**Caenorhabditis elegans cyp-14a5, CYtochrome P450 family**

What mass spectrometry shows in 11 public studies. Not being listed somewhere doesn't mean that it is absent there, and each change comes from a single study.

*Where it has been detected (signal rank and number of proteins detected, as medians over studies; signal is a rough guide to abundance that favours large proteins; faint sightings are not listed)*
• adult worm  #740 of 1900 (1 study)
• whole body  #2100 of 4900 (2 studies, 1800 to 2300)
• whole organism  #3000 of 5200 (2 studies, 2600 to 3300)
• young adult  #3000 of 4900 (1 study)

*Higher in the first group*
• adult day 10 vs adult day 1 [single whole adult Caenorhabditis elegans worms]: 15x (n=10)
• adult day 5 vs adult day 1 [single whole adult Caenorhabditis elegans worms]: 28x (n=11)
• UV-B (60 mJ/cm2, 6 h) vs mock treatment [whole L1 larvae of Caenorhabditis elegans (wild type N2)]: 2.2x (n=5)
• UV-B (60 mJ/cm2, 6 h) vs mock treatment [whole L1 larvae of Caenorhabditis elegans lin-52(n771) mutants]: 2.8x (n=5)
• day 6 vs day 0, wild type [insoluble protein aggregates from Caenorhabditis elegans]: 4.8x (n=3)
• day 5 vs day 1 of adulthood, wild type [whole adult C. elegans worms]: 4.7x (n=4)
• day 15 vs day 1 of adulthood, wild type [whole adult C. elegans worms]: 9x (n=4)
• tif-1A RNAi vs control RNAi at adult day 12 [whole adult Caenorhabditis elegans worms fed E. coli HT115]: 3.4x (n=5)
• cisplatin (300 ug/ml, 6 h) vs untreated [1-day-old adult Caenorhabditis elegans wild-type worms]: 4.9x (n=4)
• cisplatin (300 ug/ml, 6 h) vs untreated, in sek-1 mutants [1-day-old adult Caenorhabditis elegans sek-1 mutant worms]: 5.4x (n=4)

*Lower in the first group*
• lin-52(n771) mutant vs wild type, both mock-treated [whole L1 larvae of Caenorhabditis elegans]: 1.5x (n=5)
• ufd-3 mutant vs wild type [whole Caenorhabditis elegans worms]: 1.5x (n=3)
• daf-2(e1370) vs wild type, both at day 15 of adulthood [whole adult C. elegans worms]: 2x (n=4)